**coaD (Phosphopantetheine adenylyltransferase) in Streptomyces coelicolor [Q9ZBR1]**

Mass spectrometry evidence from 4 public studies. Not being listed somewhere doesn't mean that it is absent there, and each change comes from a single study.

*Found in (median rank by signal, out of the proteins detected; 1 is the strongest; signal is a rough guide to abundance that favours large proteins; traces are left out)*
  cultured cells [no. 980 of 1800 (4 studies, 610 to 1100)]

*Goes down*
  strain 2H1I vs wild type [Streptomyces coelicolor colonies grown on SFM agar]: quantified only in Wild type (n=3)
  strain 8H1B vs wild type [Streptomyces coelicolor colonies grown on SFM agar]: 9-fold (n=3)
  strain 9H1A vs wild type [Streptomyces coelicolor colonies grown on SFM agar]: quantified only in Wild type (n=3)